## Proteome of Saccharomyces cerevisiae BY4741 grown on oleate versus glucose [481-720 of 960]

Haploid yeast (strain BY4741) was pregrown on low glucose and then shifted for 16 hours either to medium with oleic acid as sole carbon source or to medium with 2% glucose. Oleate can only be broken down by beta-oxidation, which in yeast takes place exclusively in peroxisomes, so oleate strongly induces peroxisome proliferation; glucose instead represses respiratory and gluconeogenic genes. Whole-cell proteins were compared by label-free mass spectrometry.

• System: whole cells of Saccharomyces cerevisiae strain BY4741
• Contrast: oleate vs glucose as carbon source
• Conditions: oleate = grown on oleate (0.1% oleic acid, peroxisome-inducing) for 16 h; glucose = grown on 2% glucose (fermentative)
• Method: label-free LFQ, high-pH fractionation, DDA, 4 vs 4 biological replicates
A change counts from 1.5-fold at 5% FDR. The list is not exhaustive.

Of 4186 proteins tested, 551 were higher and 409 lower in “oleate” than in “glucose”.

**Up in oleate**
Cytochrome b-c1 complex subunit 7, mitochondrial (QCR7) [P00128]: 2.3×, 4/4 agree, q=3e-05; Altered inheritance of mitochondria protein 11 (AIM11) [P87275]: 2.3×, 4/4 agree, q=0.006; PMA1 stabilization in the Golgi protein 1 (PSG1) [P36081]: 2.3×, 4/4 agree, q=0.0002; Cytochrome b-c1 complex subunit 1, mitochondrial (COR1) [P07256]: 2.3×, 4/4 agree, q=1e-06; Autophagy-related protein 32 (ATG32) [P40458]: 2.2×, 4/4 agree, q=0.002; Arginine metabolism regulation protein II (ARG81) [P05085]: 2.2×, 4/4 agree, q=0.004; Peroxisomal ATPase PEX1 (PEX1) [P24004]: 2.2×, 4/4 agree, q=0.0001; Uncharacterized mitochondrial outer membrane protein YPR098C (YPR098C) [Q06089]: 2.2×, 4/4 agree, q=0.04; DNA repair protein RAD57 (RAD57) [P25301]: 2.2×, 4/4 agree, q=0.04; Respiratory supercomplex factor 2, mitochondrial (RCF2) [P53721]: 2.2×, 4/4 agree, q=0.002; Lipoyl synthase, mitochondrial (LIP5) [P32875]: 2.2×, 4/4 agree, q=0.006; F-box protein YDR131C (YDR131C) [Q03899]: 2.2×, 4/4 agree, q=0.005; Phosphatidylinositol 4,5-bisphosphate-binding protein SLM2 (SLM2) [P53955]: 2.2×, 4/4 agree, q=0.006; Mitochondrial carrier protein MTM1 (MTM1) [P53320]: 2.2×, 4/4 agree, q=0.02.
Iron sulfur cluster assembly protein 1, mitochondrial (ISU1) [Q03020]: 2.2×, 4/4 agree, q=0.001; Transcription factor CSR2 (CSR2) [Q12734]: 2.2×, 4/4 agree, q=0.01; Phosphatidylinositol 4-kinase LSB6 (LSB6) [P42951]: 2.2×, 4/4 agree, q=0.02; Protein HYM1 (HYM1) [P32464]: 2.2×, 4/4 agree, q=0.005; Cytochrome c1, heme protein, mitochondrial (CYT1) [P07143]: 2.2×, 4/4 agree, q=6e-05; Increasing suppression factor 1 (ISF1) [P32488]: 2.2×, 4/4 agree, q=0.001; High osmolarity signaling protein SHO1 (SHO1) [P40073]: 2.2×, 4/4 agree, q=0.04; Nucleus export protein BRR6 (BRR6) [P53062]: 2.2×, 4/4 agree, q=0.005; Mitochondrial COX1 translation regulator PET309 (PET309) [P32522]: 2.2×, 4/4 agree, q=0.001; Large ribosomal subunit protein mL43 (MRPL51) [Q06090]: 2.1×, 4/4 agree, q=0.0001; F(1)-ATPase inhibitor STF1, mitochondrial (STF1) [P01098]: 2.1×, 4/4 agree, q=0.005; Serine/threonine-protein kinase STE7 (STE7) [P06784]: 2.1×, 4/4 agree, q=0.008; Mitochondrial inner membrane i-AAA protease supercomplex subunit YME1 (YME1) [P32795]: 2.1×, 4/4 agree, q=1e-05; Peptidyl-prolyl cis-trans isomerase CYP8 (CPR8) [P53728]: 2.1×, 4/4 agree, q=0.03.
Maintenance of telomere capping protein 3, mitochondrial (MTC3) [P53077]: 2.1×, 4/4 agree, q=0.003; Alcohol dehydrogenase 3, mitochondrial (ADH3) [P07246]: 2.1×, 4/4 agree, q=6e-05; Thioredoxin-1 (TRX1) [P22217]: 2.1×, 4/4 agree, q=3e-05; Protein ORM1 (ORM1) [P53224]: 2.1×, 4/4 agree, q=6e-05; Potassium-activated aldehyde dehydrogenase, mitochondrial (ALD4) [P46367]: 2.1×, 4/4 agree, q=0.0003; Mitochondrial metal transporter 1 (MMT1) [Q03218]: 2.1×, 4/4 agree, q=0.02; Aconitate hydratase, mitochondrial (ACO1) [P19414]: 2.1×, 4/4 agree, q=1e-05; Isocitrate dehydrogenase [NAD] subunit 1, mitochondrial (IDH1) [P28834]: 2.1×, 4/4 agree, q=0.0002; mRNA-binding protein PUF2 (PUF2) [Q12221]: 2.1×, 4/4 agree, q=0.002; ATP synthase subunit beta, mitochondrial (ATP2) [P00830]: 2.1×, 4/4 agree, q=2e-05; Amino-acid acetyltransferase, mitochondrial (ARG2) [P40360]: 2.1×, 4/4 agree, q=0.008; Succinate--CoA ligase [ADP-forming] subunit beta, mitochondrial (LSC2) [P53312]: 2.1×, 4/4 agree, q=0.0001; Mitochondrial GTP/GDP carrier protein 1 (GGC1) [P38988]: 2.1×, 4/4 agree, q=6e-05; ATP synthase subunit e, mitochondrial (TIM11) [P81449]: 2.1×, 4/4 agree, q=0.003.
Assembly factor CBP4 (CBP4) [P37267]: 2.1×, 4/4 agree, q=0.003; KH domain-containing protein YLL032C (YLL032C) [Q07834]: 2.1×, 4/4 agree, q=0.008; Histone acetyltransferase HPA2 (HPA2) [Q06592]: 2.1×, 4/4 agree, q=0.01; Ribosome biogenesis protein ALB1 (ALB1) [P47019]: 2.1×, 4/4 agree, q=0.02; Small ribosomal subunit protein bS18m (RSM18) [P40033]: 2.1×, 4/4 agree, q=0.03; Uncharacterized protein YKL075C (YKL075C) [P36083]: 2.1×, 4/4 agree, q=0.003; Histone demethylase JHD2 (JHD2) [P47156]: 2×, 4/4 agree, q=0.04; Uncharacterized protein YBR126W-A (YBR126W-A) [Q8TGU7]: 2×, 4/4 agree, q=0.02; Large ribosomal subunit protein mL46 (MRPL17) [P36528]: 2×, 4/4 agree, q=0.002; ATP synthase subunit 5, mitochondrial (ATP5) [P09457]: 2×, 4/4 agree, q=7e-05; Uncharacterized protein YKL065W-A (YKL065W-A) [Q2V2P2]: 2×, 4/4 agree, q=0.004; ATPase expression protein 2, mitochondrial (AEP2) [P22136]: 2×, 4/4 agree, q=7e-05; F(1)-ATPase inhibitor IF(1), mitochondrial (INH1) [P01097]: 2×, 4/4 agree, q=0.002; Vacuolar protein sorting-associated protein 64 (VPS64) [Q03944]: 2×, 4/4 agree, q=0.01.
Mitochondrial GTPase 1 (MTG1) [Q03151]: 2×, 4/4 agree, q=0.05; 3-ketodihydrosphingosine reductase TSC10 (TSC10) [P38342]: 2×, 4/4 agree, q=0.008; Polyamine transporter 1 (TPO1) [Q07824]: 2×, 4/4 agree, q=0.003; Biogenesis of lysosome-related organelles complex 1 subunit BLI1 (BLI1) [P35727]: 2×, 4/4 agree, q=0.003; Cytochrome c oxidase copper chaperone (COX17) [Q12287]: 2×, 4/4 agree, q=0.03; Protein MGR2 (MGR2) [Q02889]: 2×, 4/4 agree, q=0.0006; Large ribosomal subunit protein mL53 (MRPL44) [P19956]: 2×, 4/4 agree, q=0.04; Inhibitory regulator protein IRA2 (IRA2) [P19158]: 2×, 4/4 agree, q=0.0008; Increased copper sensitivity protein 2 (ICS2) [P38284]: 2×, 4/4 agree, q=0.02; Cytochrome c oxidase assembly protein COX19 (COX19) [Q3E731]: 2×, 4/4 agree, q=0.0002; Small ribosomal subunit protein uS5m (MRPS5) [P33759]: 2×, 4/4 agree, q=0.001; ATP synthase subunit d, mitochondrial (ATP7) [P30902]: 2×, 4/4 agree, q=5e-05; Long-chain-fatty-acid--CoA ligase 3 (FAA3) [P39002]: 2×, 4/4 agree, q=7e-05; Cytochrome b-c1 complex subunit 2, mitochondrial (QCR2) [P07257]: 2×, 4/4 agree, q=4e-06.
Large ribosomal subunit protein uL22m (MRPL22) [P53881]: 2×, 4/4 agree, q=0.02; Transcriptional regulatory protein PHO23 (PHO23) [P50947]: 2×, 4/4 agree, q=0.0007; Delta(7)-sterol 5(6)-desaturase ERG3 (ERG3) [P32353]: 2×, 4/4 agree, q=0.02; Cytochrome b-c1 complex subunit Rieske, mitochondrial (RIP1) [P08067]: 2×, 4/4 agree, q=6e-05; Uncharacterized protein YPL067C (YPL067C) [Q02754]: 2×, 4/4 agree, q=0.0001; Mitochondrial Rho GTPase 1 (GEM1) [P39722]: 2×, 4/4 agree, q=0.005; Serine/threonine-protein phosphatase PP-Z2 (PPZ2) [P33329]: 2×, 4/4 agree, q=0.01; Putative metabolite transport protein YDL199C (YDL199C) [Q12407]: 2×, 4/4 agree, q=0.03; Adenine phosphoribosyltransferase 2 (APT2) [P36973]: 2×, 4/4 agree, q=0.03; MICOS complex subunit MIC19 (MIC19) [P43594]: 2×, 4/4 agree, q=2e-05; Transcriptional regulatory protein ASH1 (ASH1) [P34233]: 2×, 4/4 agree, q=0.03; Mitochondrial glycine transporter YMC1 (YMC1) [P32331]: 2×, 4/4 agree, q=7e-05; NAD-dependent malic enzyme, mitochondrial (MAE1) [P36013]: 2×, 4/4 agree, q=0.0001; Putative transcription factor SEF1 (SEF1) [P34228]: 1.9×, 4/4 agree, q=0.0008.
Histone acetyltransferase RTT109 (RTT109) [Q07794]: 1.9×, 4/4 agree, q=0.01; Phosphopantothenate--cysteine ligase CAB2 (CAB2) [P40506]: 1.9×, 4/4 agree, q=3e-05; Cytochrome c oxidase subunit 2 (COX2) [P00410]: 1.9×, 4/4 agree, q=0.0001; Protein MSS2, mitochondrial (MSS2) [P40990]: 1.9×, 4/4 agree, q=0.002; Serine/threonine-protein kinase CLA4 (CLA4) [P48562]: 1.9×, 4/4 agree, q=0.01; Small ribosomal subunit protein bS6m (MRP17) [P28778]: 1.9×, 4/4 agree, q=0.003; D-amino-acid N-acetyltransferase HPA3 (HPA3) [P39979]: 1.9×, 4/4 agree, q=0.002; Outer mitochondrial transmembrane helix translocase (MSP1) [P28737]: 1.9×, 4/4 agree, q=0.0003; Serine/threonine-protein kinase RIO1 (RIO1) [Q12196]: 1.9×, 4/4 agree, q=0.005; Protein ISD11 (ISD11) [Q6Q560]: 1.9×, 4/4 agree, q=0.0002; Mitochondrial chaperone BCS1 (BCS1) [P32839]: 1.9×, 4/4 agree, q=0.006; Succinate dehydrogenase assembly factor 4, mitochondrial (SDH8) [P38345]: 1.9×, 4/4 agree, q=0.0003; Large ribosomal subunit protein uL13m (MRPL23) [Q12487]: 1.9×, 4/4 agree, q=0.0004; Alpha-ketoglutarate dehydrogenase subunit 4, mitochondrial (YMR31) [P19955]: 1.9×, 4/4 agree, q=0.007.
CDP-diacylglycerol--inositol 3-phosphatidyltransferase (PIS1) [P06197]: 1.9×, 4/4 agree, q=0.008; CCR4-NOT transcriptional complex subunit CAF120 (CAF120) [P53836]: 1.9×, 4/4 agree, q=0.002; Small ribosomal subunit protein uS10m (RSM10) [Q03201]: 1.9×, 4/4 agree, q=0.001; CDP-diacylglycerol--glycerol-3-phosphate 3-phosphatidyltransferase (PGS1) [P25578]: 1.9×, 4/4 agree, q=0.05; Protein-lysine N-methyltransferase EFM4 (EFM4) [P40516]: 1.9×, 4/4 agree, q=0.006; MICOS subunit MIC26 (MIC26) [P50087]: 1.9×, 4/4 agree, q=0.0003; UBX domain-containing protein 6 (UBX6) [P47049]: 1.9×, 4/4 agree, q=0.01; Membrane-anchored lipid-binding protein LAM4 (LAM4) [P38800]: 1.9×, 4/4 agree, q=0.001; Protein NUD1 (NUD1) [P32336]: 1.9×, 4/4 agree, q=0.04; DER1-like family member protein 1 (DFM1) [Q12743]: 1.9×, 4/4 agree, q=0.003; DNA repair protein RAD51 (RAD51) [P25454]: 1.9×, 4/4 agree, q=0.007; Fatty aldehyde dehydrogenase HFD1 (HFD1) [Q04458]: 1.9×, 4/4 agree, q=7e-05; Beta-glucan synthesis-associated protein KRE6 (KRE6) [P32486]: 1.9×, 4/4 agree, q=0.02; Regulatory protein ADR1 (ADR1) [P07248]: 1.9×, 4/4 agree, q=0.0006.
Ataxin-10 homolog (CTR86) [P25355]: 1.9×, 4/4 agree, q=0.05; Protein SDA1 (SDA1) [P53313]: 1.9×, 4/4 agree, q=0.005; Clathrin coat assembly protein AP180A (YAP1801) [P38856]: 1.9×, 4/4 agree, q=0.02; Protein MSS18 (MSS18) [P08593]: 1.9×, 4/4 agree, q=0.01; Putative mitochondrial translation system component PET127 (PET127) [P32606]: 1.9×, 4/4 agree, q=0.0007; Large ribosomal subunit protein uL6m (MRPL6) [P32904]: 1.9×, 4/4 agree, q=0.0003; Sister chromatid cohesion protein 2 (SCC2) [Q04002]: 1.9×, 4/4 agree, q=0.04; Protein MAK16 (MAK16) [P10962]: 1.9×, 4/4 agree, q=0.02.

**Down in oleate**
Heat shock transcription factor (HSF1) [P10961]: 1.8×, 4/4 agree, q=0.0001; 5-methyltetrahydropteroyltriglutamate--homocysteine methyltransferase (MET6) [P05694]: 1.8×, 4/4 agree, q=0.0002; Thioredoxin reductase 1 (TRR1) [P29509]: 1.8×, 4/4 agree, q=8e-05; Heat shock protein 42 (HSP42) [Q12329]: 1.8×, 4/4 agree, q=0.0002; Pheromone-processing carboxypeptidase KEX1 (KEX1) [P09620]: 1.8×, 4/4 agree, q=0.005; Heat shock protein SSA3 (SSA3) [P09435]: 1.8×, 4/4 agree, q=0.0002; WD repeat-containing protein JIP5 (JIP5) [Q06214]: 1.8×, 4/4 agree, q=0.03; Mannosyltransferase regulator 4 (MNN4) [P36044]: 1.8×, 4/4 agree, q=0.005; Uncharacterized protein YLR177W (YLR177W) [Q06251]: 1.8×, 4/4 agree, q=0.004; Cell division cycle protein CDT1 (TAH11) [P47112]: 1.8×, 4/4 agree, q=0.003; [PSI+] induction protein 2 (PIN2) [Q12057]: 1.8×, 4/4 agree, q=0.03; Monopolin complex subunit LRS4 (LRS4) [Q04087]: 1.8×, 4/4 agree, q=0.03; Protein VHS2 (VHS2) [P40463]: 1.8×, 4/4 agree, q=0.005; Mitochondrial phosphate carrier protein 2 (PIC2) [P40035]: 1.8×, 4/4 agree, q=0.0001; Phosphopantetheine adenylyltransferase (CAB4) [P53332]: 1.8×, 4/4 agree, q=0.001; U3 small nucleolar RNA-associated protein 16 (BUD21) [Q08492]: 1.8×, 4/4 agree, q=0.03; IMP-specific 5'-nucleotidase 1 (ISN1) [Q99312]: 1.8×, 4/4 agree, q=0.0001; Glycine--tRNA ligase 2 (GRS2) [Q06817]: 1.8×, 4/4 agree, q=0.0003; Glucan 1,3-beta-glucosidase I/II (EXG1) [P23776]: 1.8×, 4/4 agree, q=0.0006; Homoisocitrate dehydrogenase, mitochondrial (LYS12) [P40495]: 1.8×, 4/4 agree, q=5e-05; Glutathione hydrolase proenzyme (ECM38) [Q05902]: 1.8×, 4/4 agree, q=0.006; Malonyl CoA-acyl carrier protein transacylase, mitochondrial (MCT1) [Q12283]: 1.8×, 4/4 agree, q=0.01; Pyruvate kinase 1 (CDC19) [P00549]: 1.8×, 4/4 agree, q=0.0004; GTPase-activating protein GYP1 (GYP1) [Q08484]: 1.8×, 4/4 agree, q=0.001; Protein disulfide-isomerase (PDI1) [P17967]: 1.8×, 4/4 agree, q=0.001; RING finger protein ETP1 (ETP1) [P38748]: 1.8×, 4/4 agree, q=0.01; Protein AIM7 (AIM7) [Q12156]: 1.8×, 4/4 agree, q=0.004; Uridine nucleosidase (URH1) [Q04179]: 1.8×, 4/4 agree, q=0.03; Delta(24(24(1)))-sterol reductase ERG4 (ERG4) [P25340]: 1.8×, 4/4 agree, q=0.02; RNA-binding suppressor of PAS kinase protein 1 (RBS1) [Q05672]: 1.8×, 4/4 agree, q=0.009.
Uncharacterized membrane protein YCR061W (YCR061W) [P25639]: 1.8×, 4/4 agree, q=0.005; Vacuolar aminopeptidase 1 (APE1) [P14904]: 1.7×, 4/4 agree, q=0.0002; Phosphoglycerate mutase 2 (GPM2) [Q12008]: 1.7×, 4/4 agree, q=0.001; Autophagy-related protein 13 (ATG13) [Q06628]: 1.7×, 4/4 agree, q=0.007; RNA exonuclease NGL2 (NGL2) [Q03264]: 1.7×, 4/4 agree, q=0.0008; Kexin (KEX2) [P13134]: 1.7×, 4/4 agree, q=0.01; Glucose-6-phosphate 1-dehydrogenase (ZWF1) [P11412]: 1.7×, 4/4 agree, q=7e-05; Large ribosomal subunit protein uL24A (RPL26A) [P05743]: 1.7×, 4/4 agree, q=0.04; GLC7-interacting protein 3 (GIP3) [Q03016]: 1.7×, 4/4 agree, q=0.02; Enhancer of translation termination 1 (ETT1) [Q08421]: 1.7×, 4/4 agree, q=0.003; Sedoheptulose 1,7-bisphosphatase (SHB17) [P36136]: 1.7×, 4/4 agree, q=0.0001; Syntaxin-8 (SYN8) [P31377]: 1.7×, 4/4 agree, q=0.002; Trehalose-phosphatase (TPS2) [P31688]: 1.7×, 4/4 agree, q=0.0002; Probable gluconokinase (YDR248C) [Q03786]: 1.7×, 4/4 agree, q=0.0007; Enolase 1 (ENO1) [P00924]: 1.7×, 4/4 agree, q=0.001; Polyphosphatidylinositol phosphatase INP53 (INP53) [Q12271]: 1.7×, 4/4 agree, q=0.0002; SVP1-like protein 2 (HSV2) [P50079]: 1.7×, 4/4 agree, q=0.01; Aldehyde dehydrogenase [NAD(P)+] 1 (ALD2) [P47771]: 1.7×, 4/4 agree, q=0.001; Fe-S cluster assembly protein DRE2 (DRE2) [P36152]: 1.7×, 4/4 agree, q=0.008; Putative lipase ATG15 (ATG15) [P25641]: 1.7×, 4/4 agree, q=0.007; Inosine-5'-monophosphate dehydrogenase 4 (IMD4) [P50094]: 1.7×, 4/4 agree, q=0.0005; Prolyl 3,4-dihydroxylase TPA1 (TPA1) [P40032]: 1.7×, 4/4 agree, q=0.0001; Aminomethyltransferase, mitochondrial (GCV1) [P48015]: 1.7×, 4/4 agree, q=0.0008; Transaldolase (TAL1) [P15019]: 1.7×, 4/4 agree, q=0.0003; Elongation factor 3A (YEF3) [P16521]: 1.7×, 4/4 agree, q=0.0002; Thioredoxin reductase 2, mitochondrial (TRR2) [P38816]: 1.7×, 4/4 agree, q=0.002; Polyphosphatase (PPX1) [P38698]: 1.7×, 4/4 agree, q=0.002; 6-phosphogluconolactonase 4 (SOL4) [P53315]: 1.7×, 4/4 agree, q=0.001; Trehalose synthase complex regulatory subunit TPS3 (TPS3) [P38426]: 1.7×, 4/4 agree, q=0.0003; Alpha-1,3-mannosyltransferase MNN1 (MNN1) [P39106]: 1.7×, 4/4 agree, q=0.004.
Protein THP3 (THP3) [Q12049]: 1.7×, 4/4 agree, q=0.01; NADP-dependent 3-hydroxy acid dehydrogenase (YMR226C) [Q05016]: 1.7×, 4/4 agree, q=0.0005; Protein SYM1 (SYM1) [Q06563]: 1.7×, 4/4 agree, q=0.02; Thiamine pyrophosphokinase (THI80) [P35202]: 1.7×, 4/4 agree, q=0.003; Serine/threonine-protein kinase HRK1 (HRK1) [Q08732]: 1.7×, 4/4 agree, q=0.0002; DNA-directed RNA polymerase I subunit RPA34 (RPA34) [P47006]: 1.7×, 4/4 agree, q=0.001; Guanine nucleotide-exchange factor SEC12 (SEC12) [P11655]: 1.7×, 4/4 agree, q=0.004; Uncharacterized protein YMR196W (YMR196W) [Q04336]: 1.7×, 4/4 agree, q=0.0003; Glutathione-independent glyoxalase HSP31 (HSP31) [Q04432]: 1.7×, 4/4 agree, q=0.0002; LOG family protein YJL055W (YJL055W) [P47044]: 1.7×, 4/4 agree, q=0.0001; Putative magnesium-dependent phosphatase YER134C (YER134C) [P40081]: 1.6×, 4/4 agree, q=0.01; F-box protein SKP2 (SKP2) [P42843]: 1.6×, 4/4 agree, q=0.04; Protein STB3 (STB3) [Q12427]: 1.6×, 4/4 agree, q=0.0002; Protein HRI1 (HRI1) [Q05905]: 1.6×, 4/4 agree, q=0.0008; Dual specificity protein kinase YAK1 (YAK1) [P14680]: 1.6×, 4/4 agree, q=0.0003; Plasma membrane-associated coenzyme Q6 reductase PGA3 (PGA3) [Q12746]: 1.6×, 4/4 agree, q=0.01; Nitrogen regulatory protein GLN3 (GLN3) [P18494]: 1.6×, 4/4 agree, q=0.03; Damage response protein 1 (DAP1) [Q12091]: 1.6×, 4/4 agree, q=0.001; Phosphatidylinositol transfer protein PDR17 (PDR17) [P53844]: 1.6×, 4/4 agree, q=0.002; Proteasome subunit beta type-2 (PUP1) [P25043]: 1.6×, 4/4 agree, q=0.005; Proteasome subunit beta type-3 (PUP3) [P25451]: 1.6×, 4/4 agree, q=0.007; SAGA complex subunit SGF29 (SGF29) [P25554]: 1.6×, 4/4 agree, q=0.009; Mediator of RNA polymerase II transcription subunit 21 (SRB7) [P47822]: 1.6×, 4/4 agree, q=0.02; Uncharacterized membrane protein YML131W (YML131W) [Q03102]: 1.6×, 4/4 agree, q=0.005; Protein MUK1 (MUK1) [Q02866]: 1.6×, 4/4 agree, q=0.008; Deoxyhypusine synthase (DYS1) [P38791]: 1.6×, 4/4 agree, q=0.001; Serine/threonine-protein phosphatase PP2A-1 catalytic subunit (PPH21) [P23594]: 1.6×, 4/4 agree, q=0.006; Endopolyphosphatase (PPN1) [Q04119]: 1.6×, 4/4 agree, q=0.008; ATP-dependent (S)-NAD(P)H-hydrate dehydratase (NNR2) [P36059]: 1.6×, 4/4 agree, q=0.0003; 3-keto-steroid reductase ERG27 (ERG27) [Q12452]: 1.6×, 4/4 agree, q=0.002.
Sugar utilization regulatory protein IMP2 (IMP2') [P32351]: 1.6×, 4/4 agree, q=0.003; Ubiquinone biosynthesis monooxygenase COQ6, mitochondrial (COQ6) [P53318]: 1.6×, 4/4 agree, q=0.0006; 4-aminobutyrate aminotransferase (UGA1) [P17649]: 1.6×, 4/4 agree, q=0.001; Transcription initiation factor TFIID subunit 4 (TAF4) [P50105]: 1.6×, 4/4 agree, q=0.003; Phosphoglycerate mutase 1 (GPM1) [P00950]: 1.6×, 4/4 agree, q=0.0006; tRNA (guanine-N(7)-)-methyltransferase non-catalytic subunit TRM82 (TRM82) [Q03774]: 1.6×, 4/4 agree, q=0.002; Bud neck protein 5 (BNI5) [P53890]: 1.6×, 4/4 agree, q=0.01; Mediator of RNA polymerase II transcription subunit 4 (MED4) [Q12343]: 1.6×, 4/4 agree, q=0.007; Golgin IMH1 (IMH1) [Q06704]: 1.6×, 4/4 agree, q=0.002; V-type proton ATPase subunit F (VMA7) [P39111]: 1.6×, 4/4 agree, q=0.02; Proteasome subunit alpha type-1 (SCL1) [P21243]: 1.6×, 4/4 agree, q=0.0004; RQC trigger complex subunit RQT4 (RQT4) [P36119]: 1.6×, 4/4 agree, q=0.008; Tryptophan--tRNA ligase, cytoplasmic (WRS1) [Q12109]: 1.6×, 4/4 agree, q=0.002; Uncharacterized protein YNL011C (YNL011C) [P53980]: 1.6×, 4/4 agree, q=0.01; Serine/threonine-protein phosphatase 1 regulatory subunit GAC1 (GAC1) [P28006]: 1.6×, 4/4 agree, q=0.007; Uncharacterized protein YMR178W (YMR178W) [Q03219]: 1.6×, 4/4 agree, q=0.001; 3-isopropylmalate dehydratase (LEU1) [P07264]: 1.6×, 4/4 agree, q=0.0007; FAS1 domain-containing protein YDR262W (YDR262W) [Q12331]: 1.6×, 4/4 agree, q=0.005; Trehalose synthase complex regulatory subunit TSL1 (TSL1) [P38427]: 1.6×, 4/4 agree, q=0.0002; Trafficking protein particle complex subunit 33 (TRS33) [Q99394]: 1.6×, 4/4 agree, q=0.02; Protein SIS1 (SIS1) [P25294]: 1.6×, 4/4 agree, q=0.0003; Uncharacterized protein YGL159W (YGL159W) [P53110]: 1.6×, 4/4 agree, q=0.03; Aldehyde dehydrogenase 5, mitochondrial (ALD5) [P40047]: 1.6×, 4/4 agree, q=0.0007; Protein MMF1, mitochondrial (MMF1) [P40185]: 1.6×, 4/4 agree, q=0.0003; Putative pyridoxal reductase (YPR127W) [Q06494]: 1.6×, 4/4 agree, q=0.001; RNA-binding protein NAB6 (NAB6) [Q03735]: 1.6×, 4/4 agree, q=0.0007; Exosome complex protein LRP1 (LRP1) [P38801]: 1.6×, 4/4 agree, q=0.002; Uncharacterized protein YNL108C (YNL108C) [P53929]: 1.6×, 4/4 agree, q=0.007; Nicotinamidase (PNC1) [P53184]: 1.6×, 4/4 agree, q=0.002; tRNA pseudouridine synthase 1 (PUS1) [Q12211]: 1.6×, 4/4 agree, q=0.0006.